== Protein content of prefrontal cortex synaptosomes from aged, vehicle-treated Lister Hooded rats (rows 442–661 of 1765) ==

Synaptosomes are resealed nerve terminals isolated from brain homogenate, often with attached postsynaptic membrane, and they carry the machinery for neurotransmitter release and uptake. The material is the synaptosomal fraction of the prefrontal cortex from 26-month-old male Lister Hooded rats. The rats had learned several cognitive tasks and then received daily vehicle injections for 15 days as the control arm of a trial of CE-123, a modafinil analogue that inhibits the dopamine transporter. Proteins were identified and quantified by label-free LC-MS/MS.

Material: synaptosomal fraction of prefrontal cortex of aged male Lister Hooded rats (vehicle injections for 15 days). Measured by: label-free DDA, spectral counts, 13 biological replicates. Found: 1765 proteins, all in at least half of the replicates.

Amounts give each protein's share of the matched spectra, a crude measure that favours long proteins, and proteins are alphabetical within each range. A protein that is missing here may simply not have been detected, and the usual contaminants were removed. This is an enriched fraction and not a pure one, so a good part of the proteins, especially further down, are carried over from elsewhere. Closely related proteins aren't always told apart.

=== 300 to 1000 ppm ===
• Aars1 – Alanine--tRNA ligase, cytoplasmic [P50475]; usual location: cytoplasm and nucleus
• Abhd12 – Lysophosphatidylserine lipase ABHD12 [Q6AYT7]; usual location: endoplasmic reticulum
• Abi1 – Abl interactor 1 [Q9QZM5]; usual location: cytoplasm and nucleus
• Acaa1b/Acaa1a – 3-ketoacyl-CoA thiolase B, peroxisomal [P07871]; usual location: peroxisome
• Acot7 – Cytosolic acyl coenzyme A thioester hydrolase [Q64559]; usual location: cytoplasm and cytosol
• Add3 – Gamma-adducin [Q62847]; usual location: cytoplasm and cytoskeleton
• Adgrl1 – Adhesion G protein-coupled receptor L1 [O88917]; usual location: cell membrane and cell projection
• Agap2 – Arf-GAP with GTPase, ANK repeat and PH domain-containing protein 2 [Q8CGU4]; usual location: cytoplasm and nucleus
• Ahcy – Adenosylhomocysteinase [P10760]; usual location: cytoplasm and melanosome
• Aifm1 – Apoptosis-inducing factor 1, mitochondrial [Q9JM53]; usual location: mitochondrion and cytoplasm
• Ak4 – Adenylate kinase 4, mitochondrial [Q9WUS0]; usual location: mitochondrion
• Akr1a1 – Aldo-keto reductase family 1 member A1 [P51635]; usual location: cytoplasm and cytosol
• Aldh1b1 – Aldehyde dehydrogenase X, mitochondrial [Q66HF8]; usual location: mitochondrion
• Aldh1l1 – Cytosolic 10-formyltetrahydrofolate dehydrogenase [P28037]; usual location: cytoplasm and cytosol
• Aldh3a1/Aldh3a2 – Aldehyde dehydrogenase, dimeric NADP-preferring [P11883]; usual location: cytoplasm
• Aldh6a1 – Methylmalonate-semialdehyde/malonate-semialdehyde dehydrogenase [acylating], mitochondrial [Q02253]; usual location: mitochondrion
• Aldh9a1 – 4-trimethylaminobutyraldehyde dehydrogenase [Q9JLJ3]; usual location: cytoplasm and cytosol
• Anxa2 – Annexin A2 [Q07936]; usual location: secreted and extracellular space
• Ap2s1 – AP-2 complex subunit sigma [P62744]; usual location: cell membrane and membrane
• Ap3m2 – AP-3 complex subunit mu-2 [P53678]; usual location: Golgi and cytoplasmic vesicle membrane
• Apoe – Apolipoprotein E [P02650]; usual location: secreted and extracellular space
• App – Amyloid-beta precursor protein [P08592]; usual location: cell membrane and membrane
• Armc10 – Armadillo repeat-containing protein 10 [B1WBW4]; usual location: endoplasmic reticulum and mitochondrion
• Arpc1a – Actin-related protein 2/3 complex subunit 1A [Q99PD4]; usual location: cytoplasm and cytoskeleton
• Asah1 – Acid ceramidase [Q6P7S1]; usual location: lysosome and secreted
• Asrgl1 – Isoaspartyl peptidase/L-asparaginase [Q8VI04]; usual location: cytoplasm
• Atad1 – Outer mitochondrial transmembrane helix translocase [Q505J9]; usual location: mitochondrion and peroxisome
• Atad3a – ATPase family AAA domain-containing protein 3A [Q3KRE0]; usual location: mitochondrion
• Atp1b2 – Sodium/potassium-transporting ATPase subunit beta-2 [P13638]; usual location: cell membrane
• Atp1b3 – Sodium/potassium-transporting ATPase subunit beta-3 [Q63377]; usual location: apical cell membrane and basolateral cell membrane
• Atp5me – ATP synthase F(0) complex subunit e, mitochondrial [P29419]; usual location: mitochondrion
• Atp5mf – ATP synthase F(0) complex subunit f, mitochondrial [D3ZAF6]; usual location: mitochondrion
• Atp5mk – ATP synthase F(0) complex subunit k, mitochondrial [Q9JJW3]; usual location: mitochondrion
• Atp5pf – ATP synthase peripheral stalk subunit F6, mitochondrial [P21571]; usual location: mitochondrion
• Atp6v0c – V-type proton ATPase 16 kDa proteolipid subunit c [P63081]; usual location: cytoplasmic vesicle and clathrin-coated vesicle membrane
• Ca2 – Carbonic anhydrase 2 [P27139]; usual location: cytoplasm and cell membrane
• Cadm1 – Cell adhesion molecule 1 [Q6AYP5]; usual location: cell membrane and synapse
• Cadm4 – Cell adhesion molecule 4 [Q1WIM1]; usual location: membrane
• Calb1 – Calbindin [P07171]
• Canx – Calnexin [P35565]; usual location: endoplasmic reticulum and mitochondrion
• Cbr1 – Carbonyl reductase [NADPH] 1 [P47727]; usual location: cytoplasm
• Cds2 – Phosphatidate cytidylyltransferase 2 [Q91XU8]; usual location: endoplasmic reticulum
• Chchd6 – MICOS complex subunit Mic25 [D4A7N1]; usual location: mitochondrion
• Clasp2 – CLIP-associating protein 2 [Q99JD4]; usual location: cytoplasm and cytoskeleton
• Cmpk1 – UMP-CMP kinase [Q4KM73]; usual location: nucleus and cytoplasm
• Cndp2 – Cytosolic non-specific dipeptidase [Q6Q0N1]; usual location: cytoplasm
• Cnksr3/Cnksr2 – Connector enhancer of kinase suppressor of ras 3 [Q5SGD7]; usual location: cytoplasm and apical cell membrane
• Cops4 – COP9 signalosome complex subunit 4 [Q68FS2]; usual location: cytoplasm and nucleus
• Cox6a1 – Cytochrome c oxidase subunit 6A1, mitochondrial [P10818]; usual location: mitochondrion
• Csnk2a1 – Casein kinase II subunit alpha [P19139]; usual location: nucleus
• Cyct/Cycs – Cytochrome c, testis-specific [P10715]; usual location: mitochondrion
• Dclk1 – Serine/threonine-protein kinase DCLK1 [O08875]
• Ddah1 – N(G),N(G)-dimethylarginine dimethylaminohydrolase 1 [O08557]
• Ddb1 – DNA damage-binding protein 1 [Q9ESW0]; usual location: cytoplasm and nucleus
• Ddx1 – ATP-dependent RNA helicase DDX1 [Q641Y8]; usual location: nucleus and cytoplasm
• Dpp10 – Inactive dipeptidyl peptidase 10 [Q6Q629]; usual location: cell membrane
• Dpysl3 – Dihydropyrimidinase-related protein 3 [Q62952]; usual location: cytoplasm and cell projection
• Dstn – Destrin [Q7M0E3]
• Dync1li1 – Cytoplasmic dynein 1 light intermediate chain 1 [Q9QXU8]; usual location: cytoplasm and chromosome
• Dynll2 – Dynein light chain 2, cytoplasmic [Q78P75]; usual location: cytoplasm and cytoskeleton
• Erc2 – ERC protein 2 [Q8K3M6]; usual location: cytoplasm and synapse
• Erp29 – Endoplasmic reticulum resident protein 29 [P52555]; usual location: endoplasmic reticulum and melanosome
• Etfb – Electron transfer flavoprotein subunit beta [Q68FU3]; usual location: mitochondrion
• Ezr – Ezrin [P31977]; usual location: apical cell membrane and cell projection
• Fabp5 – Fatty acid-binding protein 5 [P55053]; usual location: cytoplasm and nucleus
• Fkbp1a – Peptidyl-prolyl cis-trans isomerase FKBP1A [Q62658]; usual location: cytoplasm and cytosol
• Gabrb2 – Gamma-aminobutyric acid receptor subunit beta-2 [P63138]; usual location: postsynaptic cell membrane and cell membrane
• Gap43 – Neuromodulin [P07936]; usual location: cell membrane and cell projection
• Ggt7 – Glutathione hydrolase 7 [Q99MZ4]; usual location: membrane
• Git1 – ARF GTPase-activating protein GIT1 [Q9Z272]; usual location: cytoplasm and synapse
• Glg1 – Golgi apparatus protein 1 [Q62638]; usual location: Golgi and cytoplasm
• Glo1 – Lactoylglutathione lyase [Q6P7Q4]
• Gna11 – Guanine nucleotide-binding protein subunit alpha-11 [Q9JID2]; usual location: cell membrane and cytoplasm
• Gpd1 – Glycerol-3-phosphate dehydrogenase [NAD(+)], cytoplasmic [O35077]; usual location: cytoplasm
• Grin1 – Glutamate receptor ionotropic, NMDA 1 [P35439]; usual location: cell membrane and postsynaptic cell membrane
• Gsta1/Gsta2/Gsta3/… – Glutathione S-transferase alpha-1 [P00502]; usual location: cytoplasm
• Gstm1 – Glutathione S-transferase Mu 1 [P04905]; usual location: cytoplasm
• Gstp1 – Glutathione S-transferase P [P04906]; usual location: cytoplasm and mitochondrion
• Gucy1b1 – Guanylate cyclase soluble subunit beta-1 [P20595]; usual location: cytoplasm
• Hapln1 – Hyaluronan and proteoglycan link protein 1 [P03994]; usual location: secreted and extracellular space
• Hapln2 – Hyaluronan and proteoglycan link protein 2 [Q9ESM2]; usual location: secreted and extracellular space
• Hdlbp – Vigilin [Q9Z1A6]; usual location: cytoplasm and nucleus
• Hibch – 3-hydroxyisobutyryl-CoA hydrolase, mitochondrial [Q5XIE6]; usual location: mitochondrion
• Hnrnpd – Heterogeneous nuclear ribonucleoprotein D0 [Q9JJ54]; usual location: nucleus and cytoplasm
• Hpcal4 – Hippocalcin-like protein 4 [P35332]
• Hprt1 – Hypoxanthine-guanine phosphoribosyltransferase [P27605]; usual location: cytoplasm
• Hsd17b4 – Peroxisomal multifunctional enzyme type 2 [P97852]; usual location: peroxisome
• Hsdl1 – Inactive hydroxysteroid dehydrogenase-like protein 1 [Q4V8B7]; usual location: mitochondrion
• Igg-2a – Ig gamma-2A chain C region [P20760]
• Impact – Protein IMPACT [Q5GFD9]; usual location: cytoplasm
• Itih3 – Inter-alpha-trypsin inhibitor heavy chain H3 [Q63416]; usual location: secreted
• Itsn1 – Intersectin-1 [Q9WVE9]; usual location: endomembrane system and synapse
• Ivd – Isovaleryl-CoA dehydrogenase, mitochondrial [P12007]; usual location: mitochondrion
• Kcna2 – Potassium voltage-gated channel subfamily A member 2 [P63142]; usual location: cell membrane and membrane
• Kcnab2 – Voltage-gated potassium channel subunit beta-2 [P62483]; usual location: cytoplasm and membrane
• Lancl1 – Glutathione S-transferase LANCL1 [Q9QX69]; usual location: cytoplasm and cell membrane
• Lap3 – Cytosol aminopeptidase [Q68FS4]; usual location: cytoplasm
• Lxn – Latexin [Q64361]; usual location: cytoplasm
• Map4 – Microtubule-associated protein 4 [Q5M7W5]; usual location: cytoplasm and cytoskeleton
• Mapre3 – Microtubule-associated protein RP/EB family member 3 [Q5XIT1]; usual location: cytoplasm and cytoskeleton
• Mccc1 – Methylcrotonoyl-CoA carboxylase subunit alpha, mitochondrial [Q5I0C3]; usual location: mitochondrion
• Mccc2 – Methylcrotonoyl-CoA carboxylase beta chain, mitochondrial [Q5XIT9]; usual location: mitochondrion
• Met/Lck/Lyn/… – Hepatocyte growth factor receptor [P97523]; usual location: membrane
• Mff – Mitochondrial fission factor [Q4KM98]; usual location: mitochondrion and peroxisome
• Mif – Macrophage migration inhibitory factor [P30904]; usual location: secreted and cytoplasm
• Mink1 – Misshapen-like kinase 1 [F1LP90]; usual location: cytoplasm and postsynaptic density
• Mt-nd1 – NADH-ubiquinone oxidoreductase chain 1 [P03889]; usual location: mitochondrion
• Mt-nd5 – NADH-ubiquinone oxidoreductase chain 5 [P11661]; usual location: mitochondrion
• Mtdh – Protein LYRIC [Q9Z1W6]; usual location: endoplasmic reticulum and nucleus
• Naxd – ATP-dependent (S)-NAD(P)H-hydrate dehydratase [D4AAT7]; usual location: mitochondrion
• Ncald – Neurocalcin-delta [Q5PQN0]
• Nceh1 – Neutral cholesterol ester hydrolase 1 [B2GV54]; usual location: cell membrane and microsome
• Ndrg4 – Protein NDRG4 [Q9Z2L9]; usual location: cytoplasm and cytosol
• Ndufa11 – NADH dehydrogenase [ubiquinone] 1 alpha subcomplex subunit 11 [Q80W89]; usual location: mitochondrion
• Negr1 – Neuronal growth regulator 1 [Q9Z0J8]; usual location: cell membrane
• Ngef – Ephexin-1 [Q5BKC9]; usual location: cytoplasm and membrane
• Nlgn2 – Neuroligin-2 [Q62888]; usual location: cell membrane and postsynaptic cell membrane
• Nme1 – Nucleoside diphosphate kinase A [Q05982]; usual location: cytoplasm and nucleus
• Nptx1 – Neuronal pentraxin-1 [P47971]; usual location: secreted and cytoplasmic vesicle
• Nrxn1 – Neurexin-1 [Q63372]; usual location: presynaptic cell membrane
• Nrxn3 – Neurexin-3 [Q07310]; usual location: presynaptic cell membrane
• Nsfl1c – NSFL1 cofactor p47 [O35987]; usual location: nucleus and Golgi
• Ntrk2 – BDNF/NT-3 growth factors receptor [Q63604]; usual location: cell membrane and endosome membrane
• Ociad1 – OCIA domain-containing protein 1 [Q5XIG4]; usual location: endosome
• Opcml – Opioid-binding protein/cell adhesion molecule [P32736]; usual location: cell membrane
• Oxr1 – Oxidation resistance protein 1 [Q4V8B0]; usual location: mitochondrion
• P01835 – Ig kappa chain C region, B allele
• P4hb – Protein disulfide-isomerase [P04785]; usual location: endoplasmic reticulum and melanosome
• Pacs1 – Phosphofurin acidic cluster sorting protein 1 [O88588]; usual location: Golgi
• Pcca – Propionyl-CoA carboxylase alpha chain, mitochondrial [P14882]; usual location: mitochondrion
• Pccb – Propionyl-CoA carboxylase beta chain, mitochondrial [P07633]; usual location: mitochondrion
• Pcsk1n – ProSAAS [Q9QXU9]; usual location: secreted and Golgi
• Pdcd6ip – Programmed cell death 6-interacting protein [Q9QZA2]; usual location: cytoplasm and cytosol
• Pdk1 – [Pyruvate dehydrogenase (acetyl-transferring)] kinase isozyme 1, mitochondrial [Q63065]; usual location: mitochondrion
• Pdxk – Pyridoxal kinase [O35331]; usual location: cytoplasm and cytosol
• Pea15 – Astrocytic phosphoprotein PEA-15 [Q5U318]; usual location: cytoplasm
• Pfn1 – Profilin-1 [P62963]; usual location: cytoplasm and cytoskeleton
• Phgdh – D-3-phosphoglycerate dehydrogenase [O08651]
• Pitpna/Pitpnb – Phosphatidylinositol transfer protein alpha isoform [P16446]; usual location: cytoplasm and nucleus
• Plp1 – Myelin proteolipid protein [P60203]; usual location: cell membrane and myelin membrane
• Plpp3 – Phospholipid phosphatase 3 [P97544]; usual location: cell membrane and basolateral cell membrane
• Pnp – Purine nucleoside phosphorylase [P85973]; usual location: cytoplasm
• Pnpla8 – Calcium-independent phospholipase A2-gamma [D3ZRC4]; usual location: endoplasmic reticulum and microsome membrane
• Por – NADPH--cytochrome P450 reductase [P00388]; usual location: endoplasmic reticulum
• Ppfia3 – Liprin-alpha-3 [Q91Z79]; usual location: cytoplasm and cytoplasmic vesicle
• Ppid – Peptidyl-prolyl cis-trans isomerase D [Q6DGG0]; usual location: cytoplasm and nucleus
• Ppp1r9a – Neurabin-1 [O35867]; usual location: cytoplasm and cytoskeleton
• Ppp2ca – Serine/threonine-protein phosphatase 2A catalytic subunit alpha isoform [P63331]; usual location: cytoplasm and nucleus
• Ppp2r1b – Serine/threonine-protein phosphatase 2A 65 kDa regulatory subunit A beta isoform [Q4QQT4]
• Ppt1 – Palmitoyl-protein thioesterase 1 [P45479]; usual location: lysosome and secreted
• Prdx1 – Peroxiredoxin-1 [Q63716]; usual location: cytoplasm
• Prdx2 – Peroxiredoxin-2 [P35704]; usual location: cytoplasm
• Prdx3 – Thioredoxin-dependent peroxide reductase, mitochondrial [Q9Z0V6]; usual location: mitochondrion and cytoplasm
• Prkacb – cAMP-dependent protein kinase catalytic subunit beta [P68182]; usual location: cytoplasm and cell membrane
• Prkar1a – cAMP-dependent protein kinase type I-alpha regulatory subunit [P09456]; usual location: cell membrane
• Prps2/Prps1 – Ribose-phosphate pyrophosphokinase 2 [P09330]
• Prxl2a – Peroxiredoxin-like 2A [Q6AXX6]; usual location: cytoplasm and secreted
• Pura – Transcriptional activator protein Pur-alpha [P86252]; usual location: nucleus
• Rab11b/Rab11a – Ras-related protein Rab-11B [O35509]; usual location: recycling endosome membrane and cytoplasmic vesicle
• Rab21 – Ras-related protein Rab-21 [Q6AXT5]; usual location: endoplasmic reticulum and Golgi
• Rab3b – Ras-related protein Rab-3B [Q63941]; usual location: cell membrane and Golgi
• Rab5a – Ras-related protein Rab-5A [M0RC99]; usual location: cell membrane and early endosome membrane
• Rab6a – Ras-related protein Rab-6A [Q9WVB1]; usual location: Golgi and cytoplasmic vesicle
• Rala – Ras-related protein Ral-A [P63322]; usual location: cell membrane and cleavage furrow
• Rap2b – Ras-related protein Rap-2b [P61227]; usual location: recycling endosome membrane
• Rgs6/Rgs7 – Regulator of G-protein signaling 6 [P49801]; usual location: cytoplasm and cytosol
• Rims1 – Regulating synaptic membrane exocytosis protein 1 [Q9JIR4]; usual location: cell membrane and synapse
• Rnpep – Aminopeptidase B [O09175]; usual location: secreted
• Rph3a – Rabphilin-3A [P47709]; usual location: cytoplasmic vesicle and secretory vesicle
• Rpl10 – Large ribosomal subunit protein uL16 [Q6PDV7]; usual location: cytoplasm
• Rpl12 – Large ribosomal subunit protein uL11 [P23358]; usual location: cytoplasm
• Rpl6 – Large ribosomal subunit protein eL6 [P21533]; usual location: cytoplasm and cytosol
• Rpl7 – Large ribosomal subunit protein uL30 [P05426]; usual location: cytoplasm
• Rplp2 – Large ribosomal subunit protein P2 [P02401]
• Rps2 – Small ribosomal subunit protein uS5 [P27952]; usual location: cytoplasm and nucleus
• Rps4x – Small ribosomal subunit protein eS4 [P62703]; usual location: cytoplasm and nucleus
• Rps8 – Small ribosomal subunit protein eS8 [P62243]; usual location: cytoplasm and membrane
• Rps9 – Small ribosomal subunit protein uS4 [P29314]; usual location: cytoplasm and nucleus
• Rpsa – Small ribosomal subunit protein uS2 [P38983]; usual location: cell membrane and cytoplasm
• Rtcb – RNA-splicing ligase RtcB homolog [Q6AYT3]; usual location: nucleus and cytoplasm
• Scamp5 – Secretory carrier-associated membrane protein 5 [Q9JKE3]; usual location: cell membrane and Golgi
• Scn2b – Sodium channel regulatory subunit beta-2 [P54900]; usual location: cell membrane and cell projection
• Scrn1 – Secernin-1 [Q6AY84]; usual location: cytoplasm
• Septin3 – Neuronal-specific septin-3 [Q9WU34]; usual location: cytoplasm and cytoskeleton
• Sfxn5 – Sideroflexin-5 [Q8CFD0]; usual location: mitochondrion
• Sirt2 – NAD-dependent protein deacetylase sirtuin-2 [Q5RJQ4]; usual location: nucleus and cytoplasm
• Slc25a20 – Mitochondrial carnitine/acylcarnitine carrier protein [P97521]; usual location: mitochondrion
• Slc25a46 – Mitochondrial outer membrane protein SLC25A46 [Q5EB62]; usual location: mitochondrion
• Slc27a1 – Long-chain fatty acid transport protein 1 [P97849]; usual location: cell membrane and endomembrane system
• Slc2a3 – Solute carrier family 2, facilitated glucose transporter member 3 [Q07647]; usual location: cell membrane and perikaryon
• Slc30a3 – Probable proton-coupled zinc antiporter SLC30A3 [Q6QIX3]; usual location: cytoplasmic vesicle and secretory vesicle
• Slc4a1 – Band 3 anion transport protein [P23562]; usual location: cell membrane and basolateral cell membrane
• Slc6a1 – Sodium- and chloride-dependent GABA transporter 1 [P23978]; usual location: cell membrane and presynapse
• Slc6a17 – Sodium-dependent neutral amino acid transporter SLC6A17 [P31662]; usual location: cytoplasmic vesicle and secretory vesicle
• Snca – Alpha-synuclein [P37377]; usual location: cytoplasm and membrane
• Sncb – Beta-synuclein [Q63754]; usual location: cytoplasm
• Snph – Syntaphilin [B5DF41]; usual location: membrane and synapse
• Sod1 – Superoxide dismutase [Cu-Zn] [P07632]; usual location: cytoplasm and nucleus
• Sod2 – Superoxide dismutase [Mn], mitochondrial [P07895]; usual location: mitochondrion
• Sorbs2/Sorbs1 – Sorbin and SH3 domain-containing protein 2 [O35413]; usual location: cytoplasm and perinuclear region
• Stoml2 – Stomatin-like protein 2, mitochondrial [Q4FZT0]; usual location: cell membrane and mitochondrion
• Syt7 – Synaptotagmin-7 [Q62747]; usual location: cell membrane and presynaptic cell membrane
• Them4 – Acyl-coenzyme A thioesterase THEM4 [Q566R0]; usual location: cell membrane and cell projection
• Tmod2 – Tropomodulin-2 [P70566]; usual location: cytoplasm and cytoskeleton
• Tmsb4x – Thymosin beta-4 [P62329]; usual location: cytoplasm and cytoskeleton
• Tpp2 – Tripeptidyl-peptidase 2 [Q64560]; usual location: cytoplasm and nucleus
• Tppp – Tubulin polymerization-promoting protein [D3ZQL7]; usual location: Golgi and cytoplasm
• Trim2 – Tripartite motif-containing protein 2 [D3ZQG6]
• Trio – Triple functional domain protein [F1M0Z1]; usual location: cytoplasm and cell projection
• Tst – Thiosulfate sulfurtransferase [P24329]; usual location: mitochondrion
• Ttyh1 – Protein tweety homolog 1 [P0C5X8]; usual location: cell membrane
• Tuba1b – Tubulin alpha-1B chain [Q6P9V9]; usual location: cytoplasm and cytoskeleton
• Ube2n – Ubiquitin-conjugating enzyme E2 N [Q9EQX9]
• Unc13a/Unc13c – Protein unc-13 homolog A [Q62768]; usual location: cytoplasm and cell membrane
• Vamp1 – Vesicle-associated membrane protein 1 [Q63666]; usual location: cytoplasmic vesicle and secretory vesicle
• Vapa – Vesicle-associated membrane protein-associated protein A [Q9Z270]; usual location: endoplasmic reticulum and cell membrane
• Vapb – Vesicle-associated membrane protein-associated protein B [Q9Z269]; usual location: endoplasmic reticulum
• Vat1 – Synaptic vesicle membrane protein VAT-1 homolog [Q3MIE4]; usual location: cytoplasm and mitochondrion
• Vcan – Versican core protein [Q9ERB4]; usual location: secreted and extracellular space
• Wasf1 – Actin-binding protein WASF1 [Q5BJU7]; usual location: cytoplasm and cytoskeleton